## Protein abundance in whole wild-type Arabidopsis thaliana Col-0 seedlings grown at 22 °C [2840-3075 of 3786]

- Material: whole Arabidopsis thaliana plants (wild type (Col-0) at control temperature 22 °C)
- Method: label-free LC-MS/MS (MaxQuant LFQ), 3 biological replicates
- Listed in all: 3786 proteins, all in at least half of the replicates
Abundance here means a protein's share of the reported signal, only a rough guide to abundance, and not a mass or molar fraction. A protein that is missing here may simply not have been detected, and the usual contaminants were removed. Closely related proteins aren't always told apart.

| Rank | Gene | Accession | Name | Share (ppm) | Seen in |
| --- | --- | --- | --- | --- | --- |
| 2840 | At4g02290 | O81416 | Endoglucanase 17 | 25 | 3/3 |
| 2841 | GN | Q42510 | ARF guanine-nucleotide exchange factor GNOM | 25 | 3/3 |
| 2842 | CALS9 | Q9SFU6 | Callose synthase 9 | 25 | 3/3 |
| 2843 | At1g68300 | Q9C9G5 | Adenine nucleotide alpha hydrolases-like superfamily protein | 25 | 3/3 |
| 2844 | SNX1 | Q9FG38 | Sorting nexin 1 | 25 | 3/3 |
| 2845 | CM1 | P42738 | Chorismate mutase 1, chloroplastic | 25 | 2/3 |
| 2846 | CSP3 | Q94C69 | Cold shock domain-containing protein 3 | 25 | 3/3 |
| 2847 | At4g33640 | Q8LBN7 | Costars family protein At4g33640 | 25 | 3/3 |
| 2848 | PBL17 | Q8H1E3 | Probable serine/threonine-protein kinase PBL17 | 25 | 3/3 |
| 2849 | APG3 | Q8RX79 | Peptide chain release factor APG3, chloroplastic | 25 | 3/3 |
| 2850 | At1g59960 | Q9SXC0 | NAD(P)-linked oxidoreductase superfamily protein | 25 | 3/3 |
| 2851 | MJC20.26 | Q9FHX0 | Prostaglandin E synthase 2 | 25 | 3/3 |
| 2852 | RIBA2 | Q6NLQ7 | Monofunctional riboflavin biosynthesis protein RIBA 2, chloroplastic | 25 | 3/3 |
| 2853 | TOL3 | Q9LPL6 | TOM1-like protein 3 | 25 | 3/3 |
| 2854 | TIM9 | Q9XGX9 | Mitochondrial import inner membrane translocase subunit TIM9 | 24 | 3/3 |
| 2855 | FLAP1 | Q8RWI0 | FLUCTUATING-LIGHT-ACCLIMATION protein 1, chloroplastic | 24 | 3/3 |
| 2856 | DL4720W | Q66GR2 | At4g17370 | 24 | 2/3 |
| 2857 | RPL5B | P49227 | Large ribosomal subunit protein uL18y | 24 | 2/3 |
| 2858 | UBC13 | Q42541 | Ubiquitin-conjugating enzyme E2 13 | 24 | 3/3 |
| 2859 | DSK2A | Q9SII9 | Ubiquitin domain-containing protein DSK2a | 24 | 3/3 |
| 2860 | RPP8 | Q8W4J9 | Disease resistance protein RPP8 | 24 | 3/3 |
| 2861 | UBP14 | Q8L6Y1 | Ubiquitin carboxyl-terminal hydrolase 14 | 24 | 3/3 |
| 2862 | PPC3-1.2 | Q9SIU8 | Probable protein phosphatase 2C 20 | 24 | 2/3 |
| 2863 | RBP47A | F4I3B3 | Polyadenylate-binding protein RBP47A | 24 | 2/3 |
| 2864 | NCA1 | Q9M2V1 | Protein NCA1 | 24 | 3/3 |
| 2865 | SPD1 | F4J3R7 | Protein SEEDLING PLASTID DEVELOPMENT 1 | 24 | 3/3 |
| 2866 | At1g65270 | O80798 | ER membrane protein complex subunit 10 | 24 | 3/3 |
| 2867 | U1A | Q39244 | U1 small nuclear ribonucleoprotein A | 24 | 3/3 |
| 2868 | BETAB-AD | Q9SUS3 | Beta-adaptin-like protein B | 24 | 3/3 |
| 2869 | FAD7 | P46310 | sn-2 acyl-lipid omega-3 desaturase (ferredoxin), chloroplastic | 24 | 3/3 |
| 2870 | RPS11B | O65569 | Small ribosomal subunit protein uS17y | 24 | 2/3 |
| 2871 | PGLP2 | Q8GWU0 | Phosphoglycolate phosphatase 2 | 24 | 3/3 |
| 2872 | At1g04850 | Q9MAT3 | F13M7.16 protein | 24 | 3/3 |
| 2873 | At1g78140 | Q8LBV4 | Uncharacterized methyltransferase At1g78140, chloroplastic | 24 | 2/3 |
| 2874 | SMD1B | Q9SY09 | Small nuclear ribonucleoprotein SmD1b | 24 | 3/3 |
| 2875 | IPS1 | P42801 | Inositol-3-phosphate synthase isozyme 1 | 24 | 3/3 |
| 2876 | CESA6 | Q94JQ6 | Cellulose synthase A catalytic subunit 6 [UDP-forming] | 24 | 3/3 |
| 2877 | TKL-2 | F4IW47 | Transketolase-2, chloroplastic | 24 | 3/3 |
| 2878 | MPA24.11 | Q1JPM1 | At5g65760 | 24 | 3/3 |
| 2879 | PME68 | Q8LPF3 | Probable pectinesterase 68 | 24 | 3/3 |
| 2880 | At4g35850 | Q8VYR5 | Pentatricopeptide repeat-containing protein At4g35850, mitochondrial | 24 | 3/3 |
| 2881 | CYP97C1 | Q6TBX7 | Carotene epsilon-monooxygenase, chloroplastic | 24 | 3/3 |
| 2882 | F21O3.19 | Q9SRR8 | 2Fe-2S ferredoxin-like superfamily protein | 24 | 3/3 |
| 2883 | OFUT15 | F4HYR4 | O-fucosyltransferase 15 | 24 | 3/3 |
| 2884 | TOM7-1 | Q9ASY8 | Mitochondrial import receptor subunit TOM7-1 | 24 | 3/3 |
| 2885 | PTAC2 | Q9S7Q2 | Pentatricopeptide repeat-containing protein At1g74850, chloroplastic | 24 | 3/3 |
| 2886 | SSL9 | Q9M1J6 | Protein STRICTOSIDINE SYNTHASE-LIKE 9 | 24 | 3/3 |
| 2887 | CPN60B4 | Q9C667 | Chaperonin 60 subunit beta 4, chloroplastic | 24 | 3/3 |
| 2888 | ATGLSA1 | F4J6A8 | DnaJ and Myb-like DNA-binding domain-containing protein | 24 | 3/3 |
| 2889 | PUB1 | Q9LF41 | Probable ubiquitin conjugation factor E4 | 24 | 3/3 |
| 2890 | TTM3 | Q9SIY3 | Triphosphate tunnel metalloenzyme 3 | 24 | 3/3 |
| 2891 | F27H5_130 | Q9LY31 | Palmitoyl-protein thioesterase 1 | 24 | 3/3 |
| 2892 | Mge2 | Q8LB47 | GrpE protein homolog 2, mitochondrial | 24 | 2/3 |
| 2893 | At2g26230 | O04420 | Uricase | 24 | 3/3 |
| 2894 | T8B10_80 | Q9M217 | At3g60420 | 24 | 2/3 |
| 2895 | GSTU26 | Q9SHH8 | Glutathione S-transferase U26 | 24 | 2/3 |
| 2896 | DPL1 | Q9C509 | Sphingosine-1-phosphate lyase | 24 | 3/3 |
| 2897 | At5g64430 | Q9FGF3 | At5g64430 | 23 | 3/3 |
| 2898 | BIG | Q9SRU2 | Auxin transport protein BIG | 23 | 3/3 |
| 2899 | PMD2 | Q9SHJ6 | Peroxisomal and mitochondrial division factor 2 | 23 | 3/3 |
| 2900 | SOT11 | Q8RV79 | Cytosolic sulfotransferase 11 | 23 | 2/3 |
| 2901 | VPS45 | O49048 | Vacuolar protein sorting-associated protein 45 homolog | 23 | 3/3 |
| 2902 | At2g43630 | Q8VYY8 | Nucleusenvelope protein | 23 | 3/3 |
| 2903 | LSF2 | Q9SRK5 | Phosphoglucan phosphatase LSF2, chloroplastic | 23 | 2/3 |
| 2904 | At3g45050 | B9DG54 | AT3G45050 protein | 23 | 3/3 |
| 2905 | dl4665w | O23569 | L-lactate dehydrogenase | 23 | 2/3 |
| 2906 | ATGLSA2 | Q9LHS5 | Cell division related protein-like | 23 | 3/3 |
| 2907 | At1g72880 | Q84MD7 | At1g72880 | 23 | 2/3 |
| 2908 | EPSIN2 | Q67YI9 | Clathrin interactor EPSIN 2 | 23 | 3/3 |
| 2909 | YBEY | Q8L5Z4 | Endoribonuclease YBEY, chloroplastic | 23 | 3/3 |
| 2910 | At3g60440 | F4JBU0 | Phosphoglycerate mutase family protein | 23 | 3/3 |
| 2911 | ABCB25 | Q9LVM1 | ABC transporter B family member 25, mitochondrial | 23 | 3/3 |
| 2912 | GB210 | F4KHD8 | Nuclear pore complex protein GP210 | 23 | 3/3 |
| 2913 | RH50 | Q8GUG7 | DEAD-box ATP-dependent RNA helicase 50 | 23 | 3/3 |
| 2914 | ASN3 | Q9LFU1 | Asparagine synthetase [glutamine-hydrolyzing] 3 | 23 | 3/3 |
| 2915 | F24G16.11 | Q8VZ93 | Allyl alcohol dehydrogenase-like protein | 23 | 3/3 |
| 2916 | RABB1B | Q38922 | Ras-related protein RABB1b | 23 | 3/3 |
| 2917 | ERF1-1 | Q39097 | Eukaryotic peptide chain release factor subunit 1-1 | 23 | 3/3 |
| 2918 | At5g20400 | Q84K82 | 2-oxoglutarate (2OG) and Fe(II)-dependent oxygenase superfamily protein | 23 | 3/3 |
| 2919 | SUC2 | Q39231 | Sucrose transport protein SUC2 | 23 | 3/3 |
| 2920 | COG5 | Q9C9V9 | Conserved oligomeric Golgi complex subunit 5 | 23 | 3/3 |
| 2921 | At3g60810 | F4JCZ8 | DUF1499 family protein | 23 | 3/3 |
| 2922 | BCAT5 | Q9FYA6 | Branched-chain-amino-acid aminotransferase 5, chloroplastic | 23 | 3/3 |
| 2923 | GPAT8 | Q5XF03 | Probable glycerol-3-phosphate acyltransferase 8 | 23 | 3/3 |
| 2924 | MENB | Q8GYN9 | 1,4-dihydroxy-2-naphthoyl-CoA synthase, peroxisomal | 23 | 3/3 |
| 2925 | PMAT1 | Q940Z5 | Phenolic glucoside malonyltransferase 1 | 23 | 3/3 |
| 2926 | MJB21.15 | F4K331 | Maf-like protein | 23 | 3/3 |
| 2927 | At1g74640 | Q8L475 | Alpha/beta-Hydrolases superfamily protein | 23 | 3/3 |
| 2928 | AVPL1/AVPL2 | Q56ZN6 | Pyrophosphate-energized membrane proton pump 2 | 23 | 3/3 |
| 2929 | CXE4 | Q9FX93 | Probable carboxylesterase 4, mitochondrial | 23 | 3/3 |
| 2930 | At5g07870 | Q9SD97 | HXXXD-type acyl-transferase family protein | 23 | 2/3 |
| 2931 | At3g15680 | Q9LW11 | At3g15680 | 23 | 2/3 |
| 2932 | RHIP1 | Q84K90 | RGS1-HXK1-interacting protein 1 | 23 | 3/3 |
| 2933 | LTL1 | Q9M8Y5 | GDSL esterase/lipase LTL1 | 23 | 3/3 |
| 2934 | AAE5 | Q9FFE6 | Probable acyl-activating enzyme 5, peroxisomal | 23 | 3/3 |
| 2935 | RABA1F/RABA1G/RABA1H | Q9FJH0 | Ras-related protein RABA1f | 23 | 3/3 |
| 2936 | PAC | Q39089 | Protein PALE CRESS, chloroplastic | 23 | 2/3 |
| 2937 | At1g75560 | Q8GXC5 | DNA-binding protein | 23 | 3/3 |
| 2938 | OPR2 | Q8GYB8 | 12-oxophytodienoate reductase 2 | 23 | 3/3 |
| 2939 | EFTS | Q5XF75 | Elongation factor Ts, mitochondrial | 23 | 2/3 |
| 2940 | SBT2.1 | Q9SA75 | Subtilisin-like protease SBT2.1 | 23 | 3/3 |
| 2941 | CS26 | O22682 | S-sulfo-L-cysteine synthase (O-acetyl-L-serine-dependent), chloroplastic | 23 | 3/3 |
| 2942 | B''BETA/B''GAMMA | Q5QIT3 | Serine/threonine protein phosphatase 2A regulatory subunit B''beta | 23 | 2/3 |
| 2943 | At5g08100 | P50287 | Isoaspartyl peptidase/L-asparaginase 1 | 23 | 3/3 |
| 2944 | PAL3 | P45725 | Phenylalanine ammonia-lyase 3 | 23 | 3/3 |
| 2945 | OMR1 | Q9ZSS6 | Threonine dehydratase biosynthetic, chloroplastic | 22 | 3/3 |
| 2946 | SEC10b/SEC10a | X5JB51 | Exocyst complex component SEC10b | 22 | 3/3 |
| 2947 | CRYD | Q84KJ5 | Cryptochrome DASH, chloroplastic/mitochondrial | 22 | 3/3 |
| 2948 | RNU1 | Q42404 | U1 small nuclear ribonucleoprotein 70 kDa | 22 | 2/3 |
| 2949 | At1g09490 | O80532 | At1g09490/F14J9_15 | 22 | 3/3 |
| 2950 | At1g64500 | Q9SGW5 | F1N19.7 | 22 | 3/3 |
| 2951 | At4g05090 | Q9M0Y6 | Putative 3'(2'),5'-bisphosphate nucleotidase, mitochondrial | 22 | 3/3 |
| 2952 | UGT80A2 | Q9M8Z7 | Sterol 3-beta-glucosyltransferase UGT80A2 | 22 | 2/3 |
| 2953 | SRP-54C | P49967 | Signal recognition particle subunit SRP54 3 | 22 | 3/3 |
| 2954 | At2g30150 | A0A178VRK6 | UDP-Glycosyltransferase superfamily protein | 22 | 3/3 |
| 2955 | PAP10 | Q9SIV9 | Purple acid phosphatase 10 | 22 | 3/3 |
| 2956 | TIC32 | A2RVM0 | Short-chain dehydrogenase TIC 32, chloroplastic | 22 | 2/3 |
| 2957 | At2g30170 | O64730 | Probable protein phosphatase 2C 26 | 22 | 3/3 |
| 2958 | IPMS2 | Q9C550 | 2-isopropylmalate synthase 2, chloroplastic | 22 | 3/3 |
| 2959 | OEP21A | Q6ID99 | Outer envelope pore protein 21A, chloroplastic | 22 | 3/3 |
| 2960 | NIFU1 | Q93W77 | NifU-like protein 1, chloroplastic | 22 | 3/3 |
| 2961 | PUX10 | Q9M0N1 | Plant UBX domain-containing protein 10 | 22 | 3/3 |
| 2962 | VHA-G2 | O82629 | V-type proton ATPase subunit G2 | 22 | 3/3 |
| 2963 | NPU | Q8L776 | ATP-dependent helicase/deoxyribonuclease subunit B | 22 | 3/3 |
| 2964 | At3g27570 | Q93Z74 | AT3g27570/MMJ24_12 | 22 | 3/3 |
| 2965 | FAX2 | Q94A32 | Protein FATTY ACID EXPORT 2, chloroplastic | 22 | 3/3 |
| 2966 | UFD1 | A8MQW3 |  | 22 | 3/3 |
| 2967 | RPP2D | Q9LXM8 | Large ribosomal subunit protein P2w | 22 | 3/3 |
| 2968 | CTEXP | F4II29 | Kinase family with ARM repeat domain-containing protein | 22 | 3/3 |
| 2969 | SYP132 | Q8VZU2 | Syntaxin-132 | 22 | 3/3 |
| 2970 | TOL1 | Q9LFL3 | TOM1-like protein 1 | 22 | 3/3 |
| 2971 | SAE2 | Q9SJT1 | SUMO-activating enzyme subunit 2 | 22 | 3/3 |
| 2972 | CLPD | P42762 | Chaperone protein ClpD, chloroplastic | 22 | 3/3 |
| 2973 | MPK16 | Q8W4J2 | Mitogen-activated protein kinase 16 | 22 | 3/3 |
| 2974 | SWO1 | F4JP43 | Protein SWOLLEN 1 | 22 | 2/3 |
| 2975 | At1g07040 | Q9LMJ7 | 2-oxoadipate dioxygenase/decarboxylase, chloroplastic | 22 | 3/3 |
| 2976 | At4g32130 | Q8VY97 | ER membrane protein complex subunit 7 homolog | 22 | 2/3 |
| 2977 | At2g29320 | Q9ZW15 | Tropinone reductase homolog At2g29320 | 22 | 2/3 |
| 2978 | AAO2 | Q7G192 | Indole-3-acetaldehyde oxidase | 22 | 3/3 |
| 2979 | ROG2 | F4JXM9 | Trafficking protein particle complex subunit-like protein | 22 | 3/3 |
| 2980 | At2g43620 | O22841 | Endochitinase At2g43620 | 22 | 3/3 |
| 2981 | TPR3 | Q8RXN1 | Tetratricopeptide repeat (TPR)-like superfamily protein | 22 | 3/3 |
| 2982 | CDA1 | O65896 | Cytidine deaminase 1 | 21 | 3/3 |
| 2983 | At2g37990 | Q9SH88 | Ribosome biogenesis regulatory protein homolog | 21 | 2/3 |
| 2984 | ARAC6/ARAC1/ARAC11 | Q9SBJ6 | Rac-like GTP-binding protein ARAC6 | 21 | 3/3 |
| 2985 | CKA4 | O64816 | Casein kinase II subunit alpha-4, chloroplastic | 21 | 3/3 |
| 2986 | CPK5/CPK6/CPK26 | Q38871 | Calcium-dependent protein kinase 5 | 21 | 3/3 |
| 2987 | RBP47B' | Q8VXZ9 | Polyadenylate-binding protein RBP47B' | 21 | 3/3 |
| 2988 | At1g17620 | Q9LNP3 | At1g17620/F11A6_23 | 21 | 2/3 |
| 2989 | EXO70A1 | Q9LZD3 | Exocyst complex component EXO70A1 | 21 | 3/3 |
| 2990 | At4g24930 | Q9SW33 | Thylakoid lumenal 17.9 kDa protein, chloroplastic | 21 | 3/3 |
| 2991 | LPP3 | Q8LFD1 | Putative lipid phosphate phosphatase 3, chloroplastic | 21 | 3/3 |
| 2992 | YUP8H12.12 | Q8GXY6 | At1g05270 | 21 | 3/3 |
| 2993 | ACBP4 | Q9MA55 | Acyl-CoA-binding domain-containing protein 4 | 21 | 3/3 |
| 2994 | At1g08160 | Q8VZ13 | Uncharacterized protein At1g08160 | 21 | 3/3 |
| 2995 | AGD8 | Q8H100 | Probable ADP-ribosylation factor GTPase-activating protein AGD8 | 21 | 3/3 |
| 2996 | CSN4 | Q8L5U0 | COP9 signalosome complex subunit 4 | 21 | 3/3 |
| 2997 | At5g15270 | A0A1P8BBW1 | RNA-binding KH domain-containing protein | 21 | 3/3 |
| 2998 | At1g69020 | F4I0I5 | Prolyl endopeptidase | 21 | 2/3 |
| 2999 | TOM20-3 | P82874 | Mitochondrial import receptor subunit TOM20-3 | 21 | 2/3 |
| 3000 | PHT1-2/PHT1-1 | Q96243 | Probable inorganic phosphate transporter 1-2 | 21 | 3/3 |
| 3001 | VHA-a2 | Q9SJT7 | V-type proton ATPase subunit a2 | 21 | 3/3 |
| 3002 | 5FCL | Q8L539 | 5-formyltetrahydrofolate cyclo-ligase, mitochondrial | 21 | 2/3 |
| 3003 | At5g12410 | Q94CK1 | At5g12410 | 21 | 3/3 |
| 3004 | CALS12 | Q9ZT82 | Callose synthase 12 | 21 | 3/3 |
| 3005 | CHUP1 | Q9LI74 | Protein CHUP1, chloroplastic | 21 | 3/3 |
| 3006 | RZ1C | Q8RWN5 | Glycine-rich RNA-binding protein RZ1C | 21 | 3/3 |
| 3007 | At1g78260 | Q0WR30 | RNA-binding (RRM/RBD/RNP motifs) family protein | 21 | 2/3 |
| 3008 | At3g48380 | Q9STL8 | Probable Ufm1-specific protease | 21 | 3/3 |
| 3009 | PUX1 | Q9LK22 | Plant UBX domain-containing protein 1 | 21 | 3/3 |
| 3010 | PDIL5-4 | Q9T042 | Protein disulfide-isomerase 5-4 | 21 | 3/3 |
| 3011 | AOX1A | Q39219 | Ubiquinol oxidase 1a, mitochondrial | 21 | 2/3 |
| 3012 | MAM3 | Q9FN52 | Methylthioalkylmalate synthase 3, chloroplastic | 21 | 3/3 |
| 3013 | XRN4 | Q9FQ04 | 5'-3' exoribonuclease 4 | 21 | 3/3 |
| 3014 | HPAT1 | Q8W4E6 | Hydroxyproline O-arabinosyltransferase 1 | 21 | 2/3 |
| 3015 | RAR1 | Q9SE33 | Cysteine and histidine-rich domain-containing protein RAR1 | 21 | 2/3 |
| 3016 | ALT3 | Q8W583 | Acyl-acyl carrier protein thioesterase ATL3, chloroplastic | 21 | 2/3 |
| 3017 | SDP6 | Q9SS48 | Glycerol-3-phosphate dehydrogenase SDP6, mitochondrial | 21 | 3/3 |
| 3018 | RABF2B/RABF2A | Q9SN68 | Ras-related protein RABF2b | 21 | 3/3 |
| 3019 | MEE40 | Q9LFF1 | Pentatricopeptide repeat-containing protein At3g53700, chloroplastic | 21 | 3/3 |
| 3020 | MOCS2 | O22827 | Molybdopterin synthase catalytic subunit | 21 | 3/3 |
| 3021 | NASP | Q94K88 | Tetratricopeptide repeat (TPR)-like superfamily protein | 21 | 3/3 |
| 3022 | At4g23730 | Q9SUQ4 | glucose-6-phosphate 1-epimerase | 21 | 3/3 |
| 3023 | At1g15060 | Q8RX69 | Alpha/beta hydrolase family protein | 21 | 2/3 |
| 3024 | ATTIM21L-1 | Q9SHB0 | Import inner membrane translocase subunit | 21 | 3/3 |
| 3025 | FAD-OXR | Q9SUC6 | Berberine bridge enzyme-like 22 | 21 | 3/3 |
| 3026 | At1g08370 | Q9SJF3 | mRNA-decapping enzyme-like protein | 21 | 2/3 |
| 3027 | AAO1 | Q7G193 | Indole-3-acetaldehyde oxidase | 21 | 3/3 |
| 3028 | PDCB1 | Q9FNQ2 | PLASMODESMATA CALLOSE-BINDING PROTEIN 1 | 21 | 2/3 |
| 3029 | APG | Q9LU14 | GDSL esterase/lipase APG | 21 | 3/3 |
| 3030 | At2g14835 | Q944Q6 | Expressed protein | 21 | 3/3 |
| 3031 | At1g72165/T9N14_2 | Q8GWC7 | MICOS complex subunit, putative (DUF543) | 21 | 3/3 |
| 3032 | TOM1 | Q9FEG2 | Tobamovirus multiplication protein 1 | 21 | 2/3 |
| 3033 | UAH | Q8VXY9 | Ureidoglycolate hydrolase | 21 | 2/3 |
| 3034 | NUP205 | F4KBW6 | Nuclear pore complex protein NUP205 | 21 | 3/3 |
| 3035 | UGT73C6 | Q9ZQ95 | UDP-glycosyltransferase 73C6 | 21 | 3/3 |
| 3036 | GET3D | Q6DYE4 | ATPase GET3D, chloroplastic | 21 | 3/3 |
| 3037 | ARFC1 | Q9LIK1 | ADP-ribosylation factor C1 | 21 | 3/3 |
| 3038 | DRP3B | Q8LFT2 | Dynamin-related protein 3B | 21 | 3/3 |
| 3039 | MSI2 | O22468 | WD-40 repeat-containing protein MSI2 | 21 | 3/3 |
| 3040 | GSTU8 | Q9SR36 | Glutathione S-transferase U8 | 20 | 2/3 |
| 3041 | TWD40-1 | A0A1I9LNN0 | Transducin/WD40 repeat-like superfamily protein | 20 | 3/3 |
| 3042 | HCC1 | Q8VYP0 | Protein SCO1 homolog 1, mitochondrial | 20 | 3/3 |
| 3043 | XERO2 | P42758 | Dehydrin Xero 2 | 20 | 2/3 |
| 3044 | At4g12290 | Q8L742 | Amine oxidase | 20 | 2/3 |
| 3045 | SRK2G/SRK2H | P43292 | Serine/threonine-protein kinase SRK2G | 20 | 2/3 |
| 3046 | USP | Q9C5I1 | UDP-sugar pyrophosphorylase | 20 | 2/3 |
| 3047 | At5g14540 | B9DHK3 | AT5G14540 protein | 20 | 2/3 |
| 3048 | PDIL2-2 | Q9MAU6 | Protein disulfide-isomerase like 2-2 | 20 | 2/3 |
| 3049 | RPL18AC | Q9LUD4 | Large ribosomal subunit protein eL20x | 20 | 2/3 |
| 3050 | FUC1 | Q8GW72 | Alpha-L-fucosidase 1 | 20 | 2/3 |
| 3051 | At1g33170 | Q9C884 | Probable methyltransferase PMT18 | 20 | 3/3 |
| 3052 | F12E4_190 | Q9LZE4 |  | 20 | 3/3 |
| 3053 | At3g25700 | Q9LI73 | At3g25700 | 20 | 3/3 |
| 3054 | MJB24.14 | Q9LVC5 | glucose-6-phosphate 1-epimerase | 20 | 2/3 |
| 3055 | At1g75210 | A0A1P8AMS8 | HAD-superfamily hydrolase, subfamily IG, 5'-nucleotidase | 20 | 3/3 |
| 3056 | APS3 | O23324 | ATP-sulfurylase 3, chloroplastic | 20 | 3/3 |
| 3057 | At5g27560 | A0A1R7T377 | DUF1995 domain protein, putative (DUF1995) | 20 | 3/3 |
| 3058 | ECI3 | O23300 | Enoyl-CoA delta isomerase 3 | 20 | 3/3 |
| 3059 | TAAC | Q9M024 | Thylakoid ADP,ATP carrier protein, chloroplastic | 20 | 2/3 |
| 3060 | At1g77330 | Q0WPW4 | 1-aminocyclopropane-1-carboxylate oxidase 5 | 20 | 3/3 |
| 3061 | At2g20490 | Q93XX8 | H/ACA ribonucleoprotein complex subunit 3-like protein | 20 | 3/3 |
| 3062 | At3g13800 | F4JEJ3 | Metallo-hydrolase/oxidoreductase superfamily protein | 20 | 3/3 |
| 3063 | FTSHI1 | O22993 | Probable inactive ATP-dependent zinc metalloprotease FTSHI 1, chloroplastic | 20 | 3/3 |
| 3064 | MO2 | O81816 | Monooxygenase 2 | 20 | 3/3 |
| 3065 | At1g73620 | Q9C9U9 | Pathogenesis-related thaumatin superfamily protein | 20 | 3/3 |
| 3066 | ECH2 | Q8VYI3 | Enoyl-CoA hydratase 2, peroxisomal | 20 | 3/3 |
| 3067 | At5g06660 | Q9FG04 | Calcium load-activated calcium channel | 20 | 2/3 |
| 3068 | KTI4 | Q8RXD5 | Kunitz trypsin inhibitor 4 | 20 | 3/3 |
| 3069 | VTE6 | Q9SYM0 | Protein VTE6, chloroplastic | 20 | 3/3 |
| 3070 | GPT1/GPT2 | Q9M5A9 | Glucose-6-phosphate/phosphate translocator 1, chloroplastic | 20 | 3/3 |
| 3071 | PDX12 | Q9ZNR6 | Pyridoxal 5'-phosphate synthase-like subunit PDX1.2 | 20 | 3/3 |
| 3072 | PAE12 | Q9SFF6 | Pectin acetylesterase 12 | 20 | 3/3 |
| 3073 | T3M22.5 | Q9C535 | Metallo-hydrolase/oxidoreductase superfamily protein | 20 | 3/3 |
| 3074 | AAPT2 | O82568 | Choline/ethanolaminephosphotransferase 2 | 20 | 2/3 |
| 3075 | MTERF8 | Q9FK23 | Transcription termination factor MTERF8, chloroplastic | 20 | 3/3 |